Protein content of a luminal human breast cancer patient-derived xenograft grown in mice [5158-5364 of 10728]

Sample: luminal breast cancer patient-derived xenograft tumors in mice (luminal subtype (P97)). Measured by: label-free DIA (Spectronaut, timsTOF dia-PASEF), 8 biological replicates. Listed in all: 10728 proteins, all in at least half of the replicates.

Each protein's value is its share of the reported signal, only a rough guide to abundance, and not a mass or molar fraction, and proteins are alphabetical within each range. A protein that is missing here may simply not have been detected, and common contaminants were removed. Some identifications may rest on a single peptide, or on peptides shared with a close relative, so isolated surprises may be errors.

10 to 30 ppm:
  ABCA3 (Phospholipid-transporting ATPase ABCA3) from Homo sapiens
  ACBD5 (Acyl-CoA-binding domain-containing protein 5) from Homo sapiens
  ACOT2 (Acyl-coenzyme A thioesterase 2, mitochondrial) from Homo sapiens
  AGPAT5 (1-acyl-sn-glycerol-3-phosphate acyltransferase epsilon) from Homo sapiens
  Agrn (Agrin) from Mus musculus
  Aimp1 (Aminoacyl tRNA synthase complex-interacting multifunctional protein 1) from Mus musculus
  AKAP13 (A-kinase anchor protein 13) from Homo sapiens
  Aldh3a2 (Aldehyde dehydrogenase family 3 member A2) from Mus musculus
  ANAPC1 (Anaphase-promoting complex subunit 1) from Homo sapiens
  ANAPC4 (Anaphase-promoting complex subunit 4) from Homo sapiens
  ANKRD13A (Ankyrin repeat domain-containing protein 13A) from Homo sapiens
  APAF1 (Apoptotic protease-activating factor 1) from Homo sapiens
  Arcn1 (Coatomer subunit delta) from Mus musculus
  ASAP1 (Arf-GAP with SH3 domain, ANK repeat and PH domain-containing protein 1) from Homo sapiens
  ATF7IP (Activating transcription factor 7-interacting protein 1) from Homo sapiens
  Atp5f1a (ATP synthase F(1) complex subunit alpha, mitochondrial) from Mus musculus
  Bin1 (Myc box-dependent-interacting protein 1) from Mus musculus
  BIRC2 (Baculoviral IAP repeat-containing protein 2) from Homo sapiens
  C1orf50 (Uncharacterized protein C1orf50) from Homo sapiens
  CARS2 (Probable cysteine--tRNA ligase, mitochondrial) from Homo sapiens
  CASP1 (Caspase-1) from Homo sapiens
  CASP8 (Caspase-8) from Homo sapiens
  CDC123 (Translation initiation factor eIF2 assembly protein) from Homo sapiens
  CDK12 (Cyclin-dependent kinase 12) from Homo sapiens
  CEBPB (CCAAT/enhancer-binding protein beta) from Homo sapiens
  CENPF (Centromere protein F) from Homo sapiens
  CEP170B (Centrosomal protein of 170 kDa protein B) from Homo sapiens
  CHD2 (Chromodomain-helicase-DNA-binding protein 2) from Homo sapiens
  CHMP4C (Charged multivesicular body protein 4c) from Homo sapiens
  CHURC1 (Protein Churchill) from Homo sapiens
  CLDN3 (Claudin-3) from Homo sapiens
  CMSS1 (Protein CMSS1) from Homo sapiens
  CNNM4 (Metal transporter CNNM4) from Homo sapiens
  Cnpy4 (Protein canopy homolog 4) from Mus musculus
  COX19 (Cytochrome c oxidase assembly protein COX19) from Homo sapiens
  Cox4i1 (Cytochrome c oxidase subunit 4 isoform 1, mitochondrial) from Mus musculus
  Cpn1 (Carboxypeptidase N catalytic chain) from Mus musculus
  CRLF3 (Cytokine receptor-like factor 3) from Homo sapiens
  CXorf38 (Uncharacterized protein CXorf38) from Homo sapiens
  CYP2J2 (Cytochrome P450 2J2) from Homo sapiens
  Ddx21 (Nucleolar RNA helicase 2) from Mus musculus
  DENND6A (Protein DENND6A) from Homo sapiens
  DGKZ (Diacylglycerol kinase zeta) from Homo sapiens
  Dhrs11 (Dehydrogenase/reductase SDR family member 11) from Mus musculus
  DHX57 (Putative ATP-dependent RNA helicase DHX57) from Homo sapiens
  DICER1 (Endoribonuclease Dicer) from Homo sapiens
  DLG5 (Disks large homolog 5) from Homo sapiens
  DMXL1 (DmX-like protein 1) from Homo sapiens
  DNAAF2 (Protein kintoun) from Homo sapiens
  DNAJC21 (DnaJ homolog subfamily C member 21) from Homo sapiens
  DPAGT1 (UDP-N-acetylglucosamine--dolichyl-phosphate N-acetylglucosaminephosphotransferase) from Homo sapiens
  Dpp3 (Dipeptidyl peptidase 3) from Mus musculus
  Dysf (Dysferlin) from Mus musculus
  Eef1e1 (Eukaryotic translation elongation factor 1 epsilon-1) from Mus musculus
  EEF2K (Eukaryotic elongation factor 2 kinase) from Homo sapiens
  ELP4 (Elongator complex protein 4) from Homo sapiens
  ENDOD1 (Endonuclease domain-containing 1 protein) from Homo sapiens
  Erap1 (Endoplasmic reticulum aminopeptidase 1) from Mus musculus
  ERCC3 (General transcription and DNA repair factor IIH helicase/translocase subunit XPB) from Homo sapiens
  Erlin2 (Erlin-2) from Mus musculus
  Ezr (Ezrin) from Mus musculus
  F10 (Coagulation factor X) from Mus musculus
  FAM20B (Glycosaminoglycan xylosylkinase) from Homo sapiens
  FARS2 (Phenylalanine--tRNA ligase, mitochondrial) from Homo sapiens
  FBXO30 (F-box only protein 30) from Homo sapiens
  FEZ2 (Fasciculation and elongation protein zeta-2) from Homo sapiens
  Fkbp15 (FK506-binding protein 15) from Mus musculus
  FN3K (Fructosamine-3-kinase) from Homo sapiens
  Fn3krp (Ketosamine-3-kinase) from Mus musculus
  Fstl1 (Follistatin-related protein 1) from Mus musculus
  GALNT6 (Polypeptide N-acetylgalactosaminyltransferase 6) from Homo sapiens
  GEMIN6 (Gem-associated protein 6) from Homo sapiens
  GLS (Glutaminase kidney isoform, mitochondrial) from Homo sapiens
  GLT8D1 (Glycosyltransferase 8 domain-containing protein 1) from Homo sapiens
  GNAQ (Guanine nucleotide-binding protein G(q) subunit alpha) from Homo sapiens
  GNL3L (Guanine nucleotide-binding protein-like 3-like protein) from Homo sapiens
  Gnpda1 (Glucosamine-6-phosphate deaminase 1) from Mus musculus
  Gpc1 (Glypican-1) from Mus musculus
  GPR108 (Protein GPR108) from Homo sapiens
  GRPEL2 (GrpE protein homolog 2, mitochondrial) from Homo sapiens
  GSK3A (Glycogen synthase kinase-3 alpha) from Homo sapiens
  Gstz1 (Maleylacetoacetate isomerase) from Mus musculus
  Hal (Histidine ammonia-lyase) from Mus musculus
  Hdac6 (Protein deacetylase HDAC6) from Mus musculus
  HDHD2 (Haloacid dehalogenase-like hydrolase domain-containing protein 2) from Homo sapiens
  HELZ2 (3'-5' exoribonuclease HELZ2) from Homo sapiens
  HMCES (Abasic site processing protein HMCES) from Homo sapiens
  Hsbp1 (Heat shock factor-binding protein 1) from Mus musculus
  Igfbp3 (Insulin-like growth factor-binding protein 3) from Mus musculus
  Igsf10 (Immunoglobulin superfamily member 10) from Mus musculus
  INPP4A (Inositol polyphosphate-4-phosphatase type I A) from Homo sapiens
  INTS4 (Integrator complex subunit 4) from Homo sapiens
  Isoc1 (Isochorismatase domain-containing protein 1) from Mus musculus
  Itm2b (Integral membrane protein 2B) from Mus musculus
  KDM5C (Lysine-specific demethylase 5C) from Homo sapiens
  KEAP1 (Kelch-like ECH-associated protein 1) from Homo sapiens
  KIF3B (Kinesin-like protein KIF3B) from Homo sapiens
  KLHDC4 (Kelch domain-containing protein 4) from Homo sapiens
  Krt19 (Keratin, type I cytoskeletal 19) from Mus musculus
  LEMD2 (LEM domain-containing protein 2) from Homo sapiens
  LLGL2 (LLGL scribble cell polarity complex component 2) from Homo sapiens
  Ltbp4 (Latent-transforming growth factor beta-binding protein 4) from Mus musculus
  MANBA (Beta-mannosidase) from Homo sapiens
  MAP3K20 (Mitogen-activated protein kinase kinase kinase 20) from Homo sapiens
  MAPT (Microtubule-associated protein tau) from Homo sapiens
  Mb (Myoglobin) from Mus musculus
  Me1 (NADP-dependent malic enzyme) from Mus musculus
  MED10 (Mediator of RNA polymerase II transcription subunit 10) from Homo sapiens
  MED17 (Mediator of RNA polymerase II transcription subunit 17) from Homo sapiens
  METTL16 (RNA N(6)-adenosine-methyltransferase METTL16) from Homo sapiens
  MLH1 (DNA mismatch repair protein Mlh1) from Homo sapiens
  MLYCD (Malonyl-CoA decarboxylase, mitochondrial) from Homo sapiens
  MOB2 (MOB kinase activator 2) from Homo sapiens
  Mrpl13 (Large ribosomal subunit protein uL13m) from Mus musculus
  MRPL54 (Large ribosomal subunit protein mL54) from Homo sapiens
  MTERF3 (Transcription termination factor 3, mitochondrial) from Homo sapiens
  MTG1 (Mitochondrial ribosome-associated GTPase 1) from Homo sapiens
  MTRES1 (Mitochondrial transcription rescue factor 1) from Homo sapiens
  MYO9B (Unconventional myosin-IXb) from Homo sapiens
  Naxd (ATP-dependent (S)-NAD(P)H-hydrate dehydratase) from Mus musculus
  Ndrg2 (Protein NDRG2) from Mus musculus
  NECTIN1 (Nectin-1) from Homo sapiens
  NEDD1 (Protein NEDD1) from Homo sapiens
  NFRKB (Nuclear factor related to kappa-B-binding protein) from Homo sapiens
  NKAP (NF-kappa-B-activating protein) from Homo sapiens
  NNMT (Nicotinamide N-methyltransferase) from Homo sapiens
  Noxa1 (NADPH oxidase activator 1) from Mus musculus
  Npepps (Puromycin-sensitive aminopeptidase) from Mus musculus
  NTAQ1 (Protein N-terminal glutamine amidohydrolase) from Homo sapiens
  NUDT6 (Nucleoside diphosphate-linked moiety X motif 6) from Homo sapiens
  PAFAH1B1 (Platelet-activating factor acetylhydrolase IB subunit beta) from Homo sapiens
  PCLAF (PCNA-associated factor) from Homo sapiens
  Pde6d (Retinal rod rhodopsin-sensitive cGMP 3',5'-cyclic phosphodiesterase subunit delta) from Mus musculus
  PDF (Peptide deformylase, mitochondrial) from Homo sapiens
  Pdgfrl (Platelet-derived growth factor receptor-like protein) from Mus musculus
  PDK3 ([Pyruvate dehydrogenase (acetyl-transferring)] kinase isozyme 3, mitochondrial) from Homo sapiens
  PDRG1 (p53 and DNA damage-regulated protein 1) from Homo sapiens
  PDXP (Chronophin) from Homo sapiens
  Pfkm (ATP-dependent 6-phosphofructokinase, muscle type) from Mus musculus
  Phb1 (Prohibitin 1) from Mus musculus
  PHKB (Phosphorylase b kinase regulatory subunit beta) from Homo sapiens
  PIP5K1A (Phosphatidylinositol 4-phosphate 5-kinase type-1 alpha) from Homo sapiens
  PLA2G4A (Cytosolic phospholipase A2) from Homo sapiens
  Plek (Pleckstrin) from Mus musculus
  Plin1 (Perilipin-1) from Mus musculus
  PLOD1 (Procollagen-lysine,2-oxoglutarate 5-dioxygenase 1) from Homo sapiens
  PLXND1 (Plexin-D1) from Homo sapiens
  POLR3B (DNA-directed RNA polymerase III subunit RPC2) from Homo sapiens
  POLR3D (DNA-directed RNA polymerase III subunit RPC4) from Homo sapiens
  POM121C (Nuclear envelope pore membrane protein POM 121C) from Homo sapiens
  PRIM2 (DNA primase large subunit) from Homo sapiens
  Psma1 (Proteasome subunit alpha type-1) from Mus musculus
  Psmb6 (Proteasome subunit beta type-6) from Mus musculus
  Psmd13 (26S proteasome non-ATPase regulatory subunit 13) from Mus musculus
  PSMG4 (Proteasome assembly chaperone 4) from Homo sapiens
  PTK6 (Protein-tyrosine kinase 6) from Homo sapiens
  Ptprc (Receptor-type tyrosine-protein phosphatase C) from Mus musculus
  PUS3 (tRNA pseudouridine(38/39) synthase) from Homo sapiens
  Pycard (Apoptosis-associated speck-like protein containing a CARD) from Mus musculus
  Rab11fip5 (Rab11 family-interacting protein 5) from Mus musculus
  RAB8B (Ras-related protein Rab-8B) from Homo sapiens
  Rabgap1l (Rab GTPase-activating protein 1-like) from Mus musculus
  RABGGTB (Geranylgeranyl transferase type-2 subunit beta) from Homo sapiens
  RAPH1 (Ras-associated and pleckstrin homology domains-containing protein 1) from Homo sapiens
  RHOT1 (Mitochondrial Rho GTPase 1) from Homo sapiens
  Rnf114 (E3 ubiquitin-protein ligase RNF114) from Mus musculus
  RSBN1 (Lysine-specific demethylase 9) from Homo sapiens
  Rsu1 (Ras suppressor protein 1) from Mus musculus
  Sae1 (SUMO-activating enzyme subunit 1) from Mus musculus
  SAMD4B (Protein Smaug homolog 2) from Homo sapiens
  Scly (Selenocysteine lyase) from Mus musculus
  SEC22A (Vesicle-trafficking protein SEC22a) from Homo sapiens
  Sirt2 (NAD-dependent protein deacetylase sirtuin-2) from Mus musculus
  SLC12A9 (Solute carrier family 12 member 9) from Homo sapiens
  SLC6A9 (Sodium- and chloride-dependent glycine transporter 1) from Homo sapiens
  SMAD4 (Mothers against decapentaplegic homolog 4) from Homo sapiens
  SMARCAD1 (SWI/SNF-related matrix-associated actin-dependent regulator of chromatin subfamily A containing DEAD/H box 1) from Homo sapiens
  SMG7 (Nonsense-mediated mRNA decay factor SMG7) from Homo sapiens
  SPG21 (Maspardin) from Homo sapiens
  STK10 (Serine/threonine-protein kinase 10) from Homo sapiens
  Stx12 (Syntaxin-12) from Mus musculus
  SUN1 (SUN domain-containing protein 1) from Homo sapiens
  SYPL1 (Synaptophysin-like protein 1) from Homo sapiens
  TBC1D10A (TBC1 domain family member 10A) from Homo sapiens
  TBC1D22A (TBC1 domain family member 22A) from Homo sapiens
  TFIP11 (Tuftelin-interacting protein 11) from Homo sapiens
  Tnks1bp1 (182 kDa tankyrase-1-binding protein) from Mus musculus
  Tpsb2 (Tryptase beta-2) from Mus musculus
  TRAPPC8 (Trafficking protein particle complex subunit 8) from Homo sapiens
  Trim25 (E3 ubiquitin/ISG15 ligase TRIM25) from Mus musculus
  TRMT11 (tRNA (guanine(10)-N(2))-methyltransferase TRMT11) from Homo sapiens
  TSKU (Tsukushi) from Homo sapiens
  Ttc39a (Tetratricopeptide repeat protein 39A) from Mus musculus
  Twf2 (Twinfilin-2) from Mus musculus
  UQCC1 (Ubiquinol-cytochrome c reductase complex assembly factor 1) from Homo sapiens
  Uqcrfs1 (Cytochrome b-c1 complex subunit Rieske, mitochondrial) from Mus musculus
  USP24 (Ubiquitin carboxyl-terminal hydrolase 24) from Homo sapiens
  VHL (von Hippel-Lindau disease tumor suppressor) from Homo sapiens
  Vps13c (Intermembrane lipid transfer protein VPS13C) from Mus musculus
  VWA2 (von Willebrand factor A domain-containing protein 2) from Homo sapiens
  WDR45 (WD repeat domain phosphoinositide-interacting protein 4) from Homo sapiens
  XRCC4 (DNA repair protein XRCC4) from Homo sapiens
  YBX2 (Y-box-binding protein 2) from Homo sapiens
  YDJC (Carbohydrate deacetylase) from Homo sapiens
  YRDC (Threonylcarbamoyl-AMP synthase) from Homo sapiens
  ZNF787 (Zinc finger protein 787) from Homo sapiens
  ZSCAN18 (Zinc finger and SCAN domain-containing protein 18) from Homo sapiens